Human DLD-1 colorectal cancer cells with auxin-inducible GANP degron: label-free whole-cell proteome [1-228 of 1828]

GANP is the large scaffold of the TREX-2 complex, which binds the nuclear pore basket and helps export mRNA. In this DLD-1 line both GANP alleles are fused to an auxin-inducible degron, and the sample is from cells without auxin, so GANP is present. Whole-cell lysates were measured label-free.

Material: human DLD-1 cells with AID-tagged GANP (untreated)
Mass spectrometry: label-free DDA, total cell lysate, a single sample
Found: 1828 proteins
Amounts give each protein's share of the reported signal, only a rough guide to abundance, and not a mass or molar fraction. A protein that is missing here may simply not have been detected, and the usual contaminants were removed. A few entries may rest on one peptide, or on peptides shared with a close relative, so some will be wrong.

{"Rank": 1, "Gene name": "GAPDH", "Name": "Glyceraldehyde-3-phosphate dehydrogenase", "Abundance (%)": 4.2}
{"Rank": 2, "Gene name": "PKM", "Name": "Pyruvate kinase PKM", "Abundance (%)": 3.1}
{"Rank": 3, "Gene name": "HSPD1", "Name": "60 kDa heat shock protein, mitochondrial", "Abundance (%)": 2}
{"Rank": 4, "Gene name": "ENO1", "Name": "Alpha-enolase", "Abundance (%)": 1.9}
{"Rank": 5, "Gene name": "HSPA8", "Name": "Heat shock cognate 71 kDa protein", "Abundance (%)": 1.3}
{"Rank": 6, "Gene name": "NPM1", "Name": "Nucleophosmin", "Abundance (%)": 1.3}
{"Rank": 7, "Gene name": "EEF2", "Name": "Elongation factor 2", "Abundance (%)": 1.3}
{"Rank": 8, "Gene name": "HSPA5", "Name": "Endoplasmic reticulum chaperone BiP", "Abundance (%)": 1.2}
{"Rank": 9, "Gene name": "PPIA", "Name": "Peptidyl-prolyl cis-trans isomerase A", "Abundance (%)": 1.1}
{"Rank": 10, "Gene name": "HSP90AA1", "Name": "Heat shock protein HSP 90-alpha", "Abundance (%)": 1.1}
{"Rank": 11, "Gene name": "FLNA", "Name": "Filamin-A", "Abundance (%)": 1}
{"Rank": 12, "Gene name": "HSP90AB1", "Name": "Heat shock protein HSP 90-beta", "Abundance (%)": 0.93}
{"Rank": 13, "Gene name": "ALDOA", "Name": "Fructose-bisphosphate aldolase A", "Abundance (%)": 0.91}
{"Rank": 14, "Gene name": "AHNAK", "Name": "Neuroblast differentiation-associated protein AHNAK", "Abundance (%)": 0.83}
{"Rank": 15, "Gene name": "HNRNPK", "Name": "Heterogeneous nuclear ribonucleoprotein K", "Abundance (%)": 0.78}
{"Rank": 16, "Gene name": "PLEC", "Name": "Plectin", "Abundance (%)": 0.76}
{"Rank": 17, "Gene name": "HNRNPA2B1", "Name": "Heterogeneous nuclear ribonucleoproteins A2/B1", "Abundance (%)": 0.75}
{"Rank": 18, "Gene name": "NCL", "Name": "Nucleolin", "Abundance (%)": 0.74}
{"Rank": 19, "Gene name": "LDHA", "Name": "L-lactate dehydrogenase A chain", "Abundance (%)": 0.69}
{"Rank": 20, "Gene name": "TPI1", "Name": "Triosephosphate isomerase", "Abundance (%)": 0.66}
{"Rank": 21, "Gene name": "LDHB", "Name": "L-lactate dehydrogenase B chain", "Abundance (%)": 0.64}
{"Rank": 22, "Gene name": "HSP90B1", "Name": "Endoplasmin", "Abundance (%)": 0.64}
{"Rank": 23, "Gene name": "LMNA", "Name": "Prelamin-A/C", "Abundance (%)": 0.64}
{"Rank": 24, "Gene name": "HSPE1", "Name": "10 kDa heat shock protein, mitochondrial", "Abundance (%)": 0.57}
{"Rank": 25, "Gene name": "PFN1", "Name": "Profilin-1", "Abundance (%)": 0.57}
{"Rank": 26, "Gene name": "AGR2", "Name": "Anterior gradient protein 2 homolog", "Abundance (%)": 0.56}
{"Rank": 27, "Gene name": "MYH9", "Name": "Myosin-9", "Abundance (%)": 0.56}
{"Rank": 28, "Gene name": "P4HB", "Name": "Protein disulfide-isomerase", "Abundance (%)": 0.54}
{"Rank": 29, "Gene name": "PDIA3", "Name": "Protein disulfide-isomerase A3", "Abundance (%)": 0.53}
{"Rank": 30, "Gene name": "H4C1", "Name": "Histone H4", "Abundance (%)": 0.52}
{"Rank": 31, "Gene name": "TUBB", "Name": "Tubulin beta chain", "Abundance (%)": 0.52}
{"Rank": 32, "Gene name": "YWHAZ", "Name": "14-3-3 protein zeta/delta", "Abundance (%)": 0.49}
{"Rank": 33, "Gene name": "ANXA2", "Name": "Annexin A2", "Abundance (%)": 0.49}
{"Rank": 34, "Gene name": "HNRNPA1", "Name": "Heterogeneous nuclear ribonucleoprotein A1", "Abundance (%)": 0.49}
{"Rank": 35, "Gene name": "HNRNPU", "Name": "Heterogeneous nuclear ribonucleoprotein U", "Abundance (%)": 0.48}
{"Rank": 36, "Gene name": "CALR", "Name": "Calreticulin", "Abundance (%)": 0.46}
{"Rank": 37, "Gene name": "VCP", "Name": "Transitional endoplasmic reticulum ATPase", "Abundance (%)": 0.46}
{"Rank": 38, "Gene name": "HSPB1", "Name": "Heat shock protein beta-1", "Abundance (%)": 0.46}
{"Rank": 39, "Gene name": "HSPA9", "Name": "Stress-70 protein, mitochondrial", "Abundance (%)": 0.44}
{"Rank": 40, "Gene name": "CCT4", "Name": "T-complex protein 1 subunit delta", "Abundance (%)": 0.44}
{"Rank": 41, "Gene name": "CCT2", "Name": "T-complex protein 1 subunit beta", "Abundance (%)": 0.43}
{"Rank": 42, "Gene name": "ATP5F1A", "Name": "ATP synthase F(1) complex subunit alpha, mitochondrial", "Abundance (%)": 0.42}
{"Rank": 43, "Gene name": "ATP5F1B", "Name": "ATP synthase F(1) complex subunit beta, mitochondrial", "Abundance (%)": 0.42}
{"Rank": 44, "Gene name": "CLTC", "Name": "Clathrin heavy chain 1", "Abundance (%)": 0.41}
{"Rank": 45, "Gene name": "HNRNPM", "Name": "Heterogeneous nuclear ribonucleoprotein M", "Abundance (%)": 0.41}
{"Rank": 46, "Gene name": "MDH2", "Name": "Malate dehydrogenase, mitochondrial", "Abundance (%)": 0.4}
{"Rank": 47, "Gene name": "GANAB", "Name": "Neutral alpha-glucosidase AB", "Abundance (%)": 0.4}
{"Rank": 48, "Gene name": "PRDX1", "Name": "Peroxiredoxin-1", "Abundance (%)": 0.39}
{"Rank": 49, "Gene name": "PGK1", "Name": "Phosphoglycerate kinase 1", "Abundance (%)": 0.38}
{"Rank": 50, "Gene name": "CFL1", "Name": "Cofilin-1", "Abundance (%)": 0.38}
{"Rank": 51, "Gene name": "HNRNPA3", "Name": "Heterogeneous nuclear ribonucleoprotein A3", "Abundance (%)": 0.37}
{"Rank": 52, "Gene name": "RAN", "Name": "GTP-binding nuclear protein Ran", "Abundance (%)": 0.37}
{"Rank": 53, "Gene name": "RPSA", "Name": "Small ribosomal subunit protein uS2", "Abundance (%)": 0.36}
{"Rank": 54, "Gene name": "PPIB", "Name": "Peptidyl-prolyl cis-trans isomerase B", "Abundance (%)": 0.36}
{"Rank": 55, "Gene name": "FASN", "Name": "Fatty acid synthase", "Abundance (%)": 0.34}
{"Rank": 56, "Gene name": "XRCC5", "Name": "X-ray repair cross-complementing protein 5", "Abundance (%)": 0.33}
{"Rank": 57, "Gene name": "GSTP1", "Name": "Glutathione S-transferase P", "Abundance (%)": 0.33}
{"Rank": 58, "Gene name": "XRCC6", "Name": "X-ray repair cross-complementing protein 6", "Abundance (%)": 0.32}
{"Rank": 59, "Gene name": "RPL4", "Name": "Large ribosomal subunit protein uL4", "Abundance (%)": 0.32}
{"Rank": 60, "Gene name": "PRDX2", "Name": "Peroxiredoxin-2", "Abundance (%)": 0.32}
{"Rank": 61, "Gene name": "PRKDC", "Name": "DNA-dependent protein kinase catalytic subunit", "Abundance (%)": 0.31}
{"Rank": 62, "Gene name": "SPTBN1", "Name": "Spectrin beta chain, non-erythrocytic 1", "Abundance (%)": 0.31}
{"Rank": 63, "Gene name": "DYNC1H1", "Name": "Cytoplasmic dynein 1 heavy chain 1", "Abundance (%)": 0.31}
{"Rank": 64, "Gene name": "PDIA6", "Name": "Protein disulfide-isomerase A6", "Abundance (%)": 0.31}
{"Rank": 65, "Gene name": "PHGDH", "Name": "D-3-phosphoglycerate dehydrogenase", "Abundance (%)": 0.3}
{"Rank": 66, "Gene name": "LRPPRC", "Name": "Leucine-rich PPR motif-containing protein, mitochondrial", "Abundance (%)": 0.3}
{"Rank": 67, "Gene name": "FLNB", "Name": "Filamin-B", "Abundance (%)": 0.3}
{"Rank": 68, "Gene name": "RACK1", "Name": "Small ribosomal subunit protein RACK1", "Abundance (%)": 0.3}
{"Rank": 69, "Gene name": "KPNB1", "Name": "Importin subunit beta-1", "Abundance (%)": 0.29}
{"Rank": 70, "Gene name": "CCT8", "Name": "T-complex protein 1 subunit theta", "Abundance (%)": 0.29}
{"Rank": 71, "Gene name": "HNRNPC", "Name": "Heterogeneous nuclear ribonucleoproteins C1/C2", "Abundance (%)": 0.29}
{"Rank": 72, "Gene name": "CCT5", "Name": "T-complex protein 1 subunit epsilon", "Abundance (%)": 0.29}
{"Rank": 73, "Gene name": "YWHAE", "Name": "14-3-3 protein epsilon", "Abundance (%)": 0.29}
{"Rank": 74, "Gene name": "RPL6", "Name": "Large ribosomal subunit protein eL6", "Abundance (%)": 0.29}
{"Rank": 75, "Gene name": "PCBP1", "Name": "Poly(rC)-binding protein 1", "Abundance (%)": 0.28}
{"Rank": 76, "Gene name": "HNRNPL", "Name": "Heterogeneous nuclear ribonucleoprotein L", "Abundance (%)": 0.28}
{"Rank": 77, "Gene name": "UBA1", "Name": "Ubiquitin-like modifier-activating enzyme 1", "Abundance (%)": 0.27}
{"Rank": 78, "Gene name": "GPI", "Name": "Glucose-6-phosphate isomerase", "Abundance (%)": 0.27}
{"Rank": 79, "Gene name": "TRIM28", "Name": "Transcription intermediary factor 1-beta", "Abundance (%)": 0.27}
{"Rank": 80, "Gene name": "VDAC1", "Name": "Non-selective voltage-gated ion channel VDAC1", "Abundance (%)": 0.27}
{"Rank": 81, "Gene name": "ACTN4", "Name": "Alpha-actinin-4", "Abundance (%)": 0.26}
{"Rank": 82, "Gene name": "CCT3", "Name": "T-complex protein 1 subunit gamma", "Abundance (%)": 0.26}
{"Rank": 83, "Gene name": "CCT7", "Name": "T-complex protein 1 subunit eta", "Abundance (%)": 0.26}
{"Rank": 84, "Gene name": "HSPH1", "Name": "Heat shock protein 105 kDa", "Abundance (%)": 0.25}
{"Rank": 85, "Gene name": "PTBP1", "Name": "Polypyrimidine tract-binding protein 1", "Abundance (%)": 0.25}
{"Rank": 86, "Gene name": "RPL7", "Name": "Large ribosomal subunit protein uL30", "Abundance (%)": 0.25}
{"Rank": 87, "Gene name": "MATR3", "Name": "Matrin-3", "Abundance (%)": 0.25}
{"Rank": 88, "Gene name": "EPRS1", "Name": "Bifunctional glutamate/proline--tRNA ligase", "Abundance (%)": 0.24}
{"Rank": 89, "Gene name": "CCT6A", "Name": "T-complex protein 1 subunit zeta", "Abundance (%)": 0.24}
{"Rank": 90, "Gene name": "PCNA", "Name": "Proliferating cell nuclear antigen", "Abundance (%)": 0.24}
{"Rank": 91, "Gene name": "TCP1", "Name": "T-complex protein 1 subunit alpha", "Abundance (%)": 0.24}
{"Rank": 92, "Gene name": "NONO", "Name": "Non-POU domain-containing octamer-binding protein", "Abundance (%)": 0.24}
{"Rank": 93, "Gene name": "RPS8", "Name": "Small ribosomal subunit protein eS8", "Abundance (%)": 0.23}
{"Rank": 94, "Gene name": "PGD", "Name": "6-phosphogluconate dehydrogenase, decarboxylating", "Abundance (%)": 0.23}
{"Rank": 95, "Gene name": "DHX9", "Name": "ATP-dependent RNA helicase A", "Abundance (%)": 0.23}
{"Rank": 96, "Gene name": "RPL3", "Name": "Large ribosomal subunit protein uL3", "Abundance (%)": 0.23}
{"Rank": 97, "Gene name": "SPTAN1", "Name": "Spectrin alpha chain, non-erythrocytic 1", "Abundance (%)": 0.22}
{"Rank": 98, "Gene name": "CPOX", "Name": "Oxygen-dependent coproporphyrinogen-III oxidase, mitochondrial", "Abundance (%)": 0.22}
{"Rank": 99, "Gene name": "RPS3", "Name": "Small ribosomal subunit protein uS3", "Abundance (%)": 0.22}
{"Rank": 100, "Gene name": "PA2G4", "Name": "Proliferation-associated protein 2G4", "Abundance (%)": 0.22}
{"Rank": 101, "Gene name": "LMNB1", "Name": "Lamin-B1", "Abundance (%)": 0.22}
{"Rank": 102, "Gene name": "CANX", "Name": "Calnexin", "Abundance (%)": 0.22}
{"Rank": 103, "Gene name": "TUFM", "Name": "Elongation factor Tu, mitochondrial", "Abundance (%)": 0.22}
{"Rank": 104, "Gene name": "EZR", "Name": "Ezrin", "Abundance (%)": 0.21}
{"Rank": 105, "Gene name": "MIF", "Name": "Macrophage migration inhibitory factor", "Abundance (%)": 0.21}
{"Rank": 106, "Gene name": "EEF1D", "Name": "Elongation factor 1-delta", "Abundance (%)": 0.21}
{"Rank": 107, "Gene name": "PHB2", "Name": "Prohibitin-2", "Abundance (%)": 0.21}
{"Rank": 108, "Gene name": "STIP1", "Name": "Stress-induced-phosphoprotein 1", "Abundance (%)": 0.21}
{"Rank": 109, "Gene name": "PHB1", "Name": "Prohibitin 1", "Abundance (%)": 0.21}
{"Rank": 110, "Gene name": "SHMT2", "Name": "Serine hydroxymethyltransferase, mitochondrial", "Abundance (%)": 0.21}
{"Rank": 111, "Gene name": "VDAC2", "Name": "Non-selective voltage-gated ion channel VDAC2", "Abundance (%)": 0.21}
{"Rank": 112, "Gene name": "KHSRP", "Name": "Far upstream element-binding protein 2", "Abundance (%)": 0.21}
{"Rank": 113, "Gene name": "RPN1", "Name": "Dolichyl-diphosphooligosaccharide--protein glycosyltransferase subunit 1", "Abundance (%)": 0.21}
{"Rank": 114, "Gene name": "TXN", "Name": "Thioredoxin", "Abundance (%)": 0.2}
{"Rank": 115, "Gene name": "PARP1", "Name": "Poly [ADP-ribose] polymerase 1", "Abundance (%)": 0.2}
{"Rank": 116, "Gene name": "RPLP2", "Name": "Large ribosomal subunit protein P2", "Abundance (%)": 0.2}
{"Rank": 117, "Gene name": "TKT", "Name": "Transketolase", "Abundance (%)": 0.19}
{"Rank": 118, "Gene name": "SFPQ", "Name": "Splicing factor, proline- and glutamine-rich", "Abundance (%)": 0.19}
{"Rank": 119, "Gene name": "CTSD", "Name": "Cathepsin D", "Abundance (%)": 0.19}
{"Rank": 120, "Gene name": "VCL", "Name": "Vinculin", "Abundance (%)": 0.19}
{"Rank": 121, "Gene name": "PDIA4", "Name": "Protein disulfide-isomerase A4", "Abundance (%)": 0.19}
{"Rank": 122, "Gene name": "EEF1G", "Name": "Elongation factor 1-gamma", "Abundance (%)": 0.19}
{"Rank": 123, "Gene name": "PAICS", "Name": "Bifunctional phosphoribosylaminoimidazole carboxylase/phosphoribosylaminoimidazole succinocarboxamide synthetase", "Abundance (%)": 0.19}
{"Rank": 124, "Gene name": "RPS7", "Name": "Small ribosomal subunit protein eS7", "Abundance (%)": 0.19}
{"Rank": 125, "Gene name": "DDX5", "Name": "Probable ATP-dependent RNA helicase DDX5", "Abundance (%)": 0.19}
{"Rank": 126, "Gene name": "HMGB1", "Name": "High mobility group protein B1", "Abundance (%)": 0.19}
{"Rank": 127, "Gene name": "RPS3A", "Name": "Small ribosomal subunit protein eS1", "Abundance (%)": 0.19}
{"Rank": 128, "Gene name": "MTHFD1", "Name": "C-1-tetrahydrofolate synthase, cytoplasmic", "Abundance (%)": 0.18}
{"Rank": 129, "Gene name": "ATIC", "Name": "Bifunctional purine biosynthesis protein ATIC", "Abundance (%)": 0.18}
{"Rank": 130, "Gene name": "RPL7A", "Name": "Large ribosomal subunit protein eL8", "Abundance (%)": 0.18}
{"Rank": 131, "Gene name": "ILF2", "Name": "Interleukin enhancer-binding factor 2", "Abundance (%)": 0.18}
{"Rank": 132, "Gene name": "EIF3A", "Name": "Eukaryotic translation initiation factor 3 subunit A", "Abundance (%)": 0.18}
{"Rank": 133, "Gene name": "IPO5", "Name": "Importin-5", "Abundance (%)": 0.17}
{"Rank": 134, "Gene name": "SLC3A2", "Name": "Amino acid transporter heavy chain SLC3A2", "Abundance (%)": 0.17}
{"Rank": 135, "Gene name": "RPL13", "Name": "Large ribosomal subunit protein eL13", "Abundance (%)": 0.17}
{"Rank": 136, "Gene name": "WDR1", "Name": "WD repeat-containing protein 1", "Abundance (%)": 0.17}
{"Rank": 137, "Gene name": "CKAP4", "Name": "Cytoskeleton-associated protein 4", "Abundance (%)": 0.17}
{"Rank": 138, "Gene name": "ACLY", "Name": "ATP-citrate synthase", "Abundance (%)": 0.17}
{"Rank": 139, "Gene name": "RPL12", "Name": "Large ribosomal subunit protein uL11", "Abundance (%)": 0.16}
{"Rank": 140, "Gene name": "CLIC1", "Name": "Chloride intracellular channel protein 1", "Abundance (%)": 0.16}
{"Rank": 141, "Gene name": "IMPDH2", "Name": "Inosine-5'-monophosphate dehydrogenase 2", "Abundance (%)": 0.16}
{"Rank": 142, "Gene name": "RPS12", "Name": "Small ribosomal subunit protein eS12", "Abundance (%)": 0.16}
{"Rank": 143, "Gene name": "SRSF3", "Name": "Serine/arginine-rich splicing factor 3", "Abundance (%)": 0.16}
{"Rank": 144, "Gene name": "UGP2", "Name": "UTP--glucose-1-phosphate uridylyltransferase", "Abundance (%)": 0.15}
{"Rank": 145, "Gene name": "RPS15A", "Name": "Small ribosomal subunit protein uS8", "Abundance (%)": 0.15}
{"Rank": 146, "Gene name": "RPL5", "Name": "Large ribosomal subunit protein uL18", "Abundance (%)": 0.15}
{"Rank": 147, "Gene name": "RPS4X", "Name": "Small ribosomal subunit protein eS4, X isoform", "Abundance (%)": 0.15}
{"Rank": 148, "Gene name": "GART", "Name": "Trifunctional purine biosynthetic protein adenosine-3", "Abundance (%)": 0.15}
{"Rank": 149, "Gene name": "DPYSL2", "Name": "Dihydropyrimidinase-related protein 2", "Abundance (%)": 0.15}
{"Rank": 150, "Gene name": "RPL18", "Name": "Large ribosomal subunit protein eL18", "Abundance (%)": 0.15}
{"Rank": 151, "Gene name": "DSP", "Name": "Desmoplakin", "Abundance (%)": 0.15}
{"Rank": 152, "Gene name": "SNRNP200", "Name": "U5 small nuclear ribonucleoprotein 200 kDa helicase", "Abundance (%)": 0.15}
{"Rank": 153, "Gene name": "CS", "Name": "Citrate synthase, mitochondrial", "Abundance (%)": 0.14}
{"Rank": 154, "Gene name": "RPS18", "Name": "Small ribosomal subunit protein uS13", "Abundance (%)": 0.14}
{"Rank": 155, "Gene name": "PSAT1", "Name": "Phosphoserine aminotransferase", "Abundance (%)": 0.14}
{"Rank": 156, "Gene name": "RPS5", "Name": "Small ribosomal subunit protein uS7", "Abundance (%)": 0.14}
{"Rank": 157, "Gene name": "CAP1", "Name": "Adenylyl cyclase-associated protein 1", "Abundance (%)": 0.14}
{"Rank": 158, "Gene name": "RPS16", "Name": "Small ribosomal subunit protein uS9", "Abundance (%)": 0.14}
{"Rank": 159, "Gene name": "SRSF1", "Name": "Serine/arginine-rich splicing factor 1", "Abundance (%)": 0.14}
{"Rank": 160, "Gene name": "HSPA4", "Name": "Heat shock 70 kDa protein 4", "Abundance (%)": 0.14}
{"Rank": 161, "Gene name": "SLC25A3", "Name": "Solute carrier family 25 member 3", "Abundance (%)": 0.14}
{"Rank": 162, "Gene name": "RPL11", "Name": "Large ribosomal subunit protein uL5", "Abundance (%)": 0.14}
{"Rank": 163, "Gene name": "RPL15", "Name": "Large ribosomal subunit protein eL15", "Abundance (%)": 0.13}
{"Rank": 164, "Gene name": "RPL8", "Name": "Large ribosomal subunit protein uL2", "Abundance (%)": 0.13}
{"Rank": 165, "Gene name": "HNRNPAB", "Name": "Heterogeneous nuclear ribonucleoprotein A/B", "Abundance (%)": 0.13}
{"Rank": 166, "Gene name": "PRDX3", "Name": "Thioredoxin-dependent peroxide reductase, mitochondrial", "Abundance (%)": 0.13}
{"Rank": 167, "Gene name": "RPS9", "Name": "Small ribosomal subunit protein uS4", "Abundance (%)": 0.13}
{"Rank": 168, "Gene name": "HNRNPF", "Name": "Heterogeneous nuclear ribonucleoprotein F", "Abundance (%)": 0.13}
{"Rank": 169, "Gene name": "DDX1", "Name": "ATP-dependent RNA helicase DDX1", "Abundance (%)": 0.13}
{"Rank": 170, "Gene name": "PPA1", "Name": "Inorganic pyrophosphatase", "Abundance (%)": 0.13}
{"Rank": 171, "Gene name": "G6PD", "Name": "Glucose-6-phosphate 1-dehydrogenase", "Abundance (%)": 0.13}
{"Rank": 172, "Gene name": "PCBP2", "Name": "Poly(rC)-binding protein 2", "Abundance (%)": 0.13}
{"Rank": 173, "Gene name": "EIF4A1", "Name": "Eukaryotic initiation factor 4A-I", "Abundance (%)": 0.13}
{"Rank": 174, "Gene name": "JUP", "Name": "Junction plakoglobin", "Abundance (%)": 0.13}
{"Rank": 175, "Gene name": "LGALS3", "Name": "Galectin-3", "Abundance (%)": 0.13}
{"Rank": 176, "Gene name": "MCM7", "Name": "DNA replication licensing factor MCM7", "Abundance (%)": 0.13}
{"Rank": 177, "Gene name": "SLC25A5", "Name": "ADP/ATP translocase 2", "Abundance (%)": 0.12}
{"Rank": 178, "Gene name": "DDX39B", "Name": "Spliceosome RNA helicase DDX39B", "Abundance (%)": 0.12}
{"Rank": 179, "Gene name": "ACTB", "Name": "Actin, cytoplasmic 1", "Abundance (%)": 0.12}
{"Rank": 180, "Gene name": "ILF3", "Name": "Interleukin enhancer-binding factor 3", "Abundance (%)": 0.12}
{"Rank": 181, "Gene name": "RPS2", "Name": "Small ribosomal subunit protein uS5", "Abundance (%)": 0.12}
{"Rank": 182, "Gene name": "TLN1", "Name": "Talin-1", "Abundance (%)": 0.12}
{"Rank": 183, "Gene name": "RPS20", "Name": "Small ribosomal subunit protein uS10", "Abundance (%)": 0.12}
{"Rank": 184, "Gene name": "TXNDC5", "Name": "Thioredoxin domain-containing protein 5", "Abundance (%)": 0.12}
{"Rank": 185, "Gene name": "PEBP1", "Name": "Phosphatidylethanolamine-binding protein 1", "Abundance (%)": 0.12}
{"Rank": 186, "Gene name": "CACYBP", "Name": "Calcyclin-binding protein", "Abundance (%)": 0.12}
{"Rank": 187, "Gene name": "IARS1", "Name": "Isoleucine--tRNA ligase, cytoplasmic", "Abundance (%)": 0.12}
{"Rank": 188, "Gene name": "VARS1", "Name": "Valine--tRNA ligase", "Abundance (%)": 0.12}
{"Rank": 189, "Gene name": "EIF4A3", "Name": "Eukaryotic initiation factor 4A-III", "Abundance (%)": 0.12}
{"Rank": 190, "Gene name": "RPL9", "Name": "Large ribosomal subunit protein uL6", "Abundance (%)": 0.12}
{"Rank": 191, "Gene name": "PRKCSH", "Name": "Glucosidase 2 subunit beta", "Abundance (%)": 0.11}
{"Rank": 192, "Gene name": "UGDH", "Name": "UDP-glucose 6-dehydrogenase", "Abundance (%)": 0.11}
{"Rank": 193, "Gene name": "NAP1L1", "Name": "Nucleosome assembly protein 1-like 1", "Abundance (%)": 0.11}
{"Rank": 194, "Gene name": "CAND1", "Name": "Cullin-associated NEDD8-dissociated protein 1", "Abundance (%)": 0.11}
{"Rank": 195, "Gene name": "ACTG1", "Name": "Actin, cytoplasmic 2", "Abundance (%)": 0.11}
{"Rank": 196, "Gene name": "IDH1", "Name": "Isocitrate dehydrogenase [NADP] cytoplasmic", "Abundance (%)": 0.11}
{"Rank": 197, "Gene name": "RPLP1", "Name": "Large ribosomal subunit protein P1", "Abundance (%)": 0.11}
{"Rank": 198, "Gene name": "RPS11", "Name": "Small ribosomal subunit protein uS17", "Abundance (%)": 0.11}
{"Rank": 199, "Gene name": "TFRC", "Name": "Transferrin receptor protein 1", "Abundance (%)": 0.11}
{"Rank": 200, "Gene name": "PTMA", "Name": "Prothymosin alpha", "Abundance (%)": 0.11}
{"Rank": 201, "Gene name": "NASP", "Name": "Nuclear autoantigenic sperm protein", "Abundance (%)": 0.11}
{"Rank": 202, "Gene name": "RPL10A", "Name": "Large ribosomal subunit protein uL1", "Abundance (%)": 0.11}
{"Rank": 203, "Gene name": "EPCAM", "Name": "Epithelial cell adhesion molecule", "Abundance (%)": 0.11}
{"Rank": 204, "Gene name": "OLA1", "Name": "Obg-like ATPase 1", "Abundance (%)": 0.11}
{"Rank": 205, "Gene name": "SOD1", "Name": "Superoxide dismutase [Cu-Zn]", "Abundance (%)": 0.11}
{"Rank": 206, "Gene name": "GARS1", "Name": "Glycine--tRNA ligase", "Abundance (%)": 0.11}
{"Rank": 207, "Gene name": "HNRNPH1", "Name": "Heterogeneous nuclear ribonucleoprotein H", "Abundance (%)": 0.11}
{"Rank": 208, "Gene name": "HYOU1", "Name": "Hypoxia up-regulated protein 1", "Abundance (%)": 0.1}
{"Rank": 209, "Gene name": "XPO1", "Name": "Exportin-1", "Abundance (%)": 0.1}
{"Rank": 210, "Gene name": "SSRP1", "Name": "FACT complex subunit SSRP1", "Abundance (%)": 0.1}
{"Rank": 211, "Gene name": "PSMD1", "Name": "26S proteasome non-ATPase regulatory subunit 1", "Abundance (%)": 0.1}
{"Rank": 212, "Gene name": "RPS6", "Name": "Small ribosomal subunit protein eS6", "Abundance (%)": 0.1}
{"Rank": 213, "Gene name": "PRPF19", "Name": "Pre-mRNA-processing factor 19", "Abundance (%)": 0.1}
{"Rank": 214, "Gene name": "RPS19", "Name": "Small ribosomal subunit protein eS19", "Abundance (%)": 0.1}
{"Rank": 215, "Gene name": "SLC2A1", "Name": "Solute carrier family 2, facilitated glucose transporter member 1", "Abundance (%)": 0.1}
{"Rank": 216, "Gene name": "ATP1A1", "Name": "Sodium/potassium-transporting ATPase subunit alpha-1", "Abundance (%)": 0.1}
{"Rank": 217, "Gene name": "RARS1", "Name": "Arginine--tRNA ligase, cytoplasmic", "Abundance (%)": 0.099}
{"Rank": 218, "Gene name": "ERH", "Name": "Enhancer of rudimentary homolog", "Abundance (%)": 0.098}
{"Rank": 219, "Gene name": "SND1", "Name": "Staphylococcal nuclease domain-containing protein 1", "Abundance (%)": 0.097}
{"Rank": 220, "Gene name": "SEPTIN9", "Name": "Septin-9", "Abundance (%)": 0.097}
{"Rank": 221, "Gene name": "MACROH2A1", "Name": "Core histone macro-H2A.1", "Abundance (%)": 0.096}
{"Rank": 222, "Gene name": "KPNA2", "Name": "Importin subunit alpha-1", "Abundance (%)": 0.096}
{"Rank": 223, "Gene name": "NME1", "Name": "Nucleoside diphosphate kinase A", "Abundance (%)": 0.095}
{"Rank": 224, "Gene name": "RPS10", "Name": "Small ribosomal subunit protein eS10", "Abundance (%)": 0.095}
{"Rank": 225, "Gene name": "PPP2R1A", "Name": "Serine/threonine-protein phosphatase 2A 65 kDa regulatory subunit A alpha isoform", "Abundance (%)": 0.095}
{"Rank": 226, "Gene name": "RPL13A", "Name": "Large ribosomal subunit protein uL13", "Abundance (%)": 0.094}
{"Rank": 227, "Gene name": "PTGES3", "Name": "Prostaglandin E synthase 3", "Abundance (%)": 0.094}
{"Rank": 228, "Gene name": "LMNB2", "Name": "Lamin-B2", "Abundance (%)": 0.094}

The top of the list is a typical proliferating epithelial cell line: GAPDH, pyruvate kinase, HSP60, enolase, heat-shock proteins and elongation factor 2, with nucleophosmin and filamin A also high. AGR2, a protein secreted by intestinal goblet cells, is among the abundant proteins, consistent with the colorectal origin.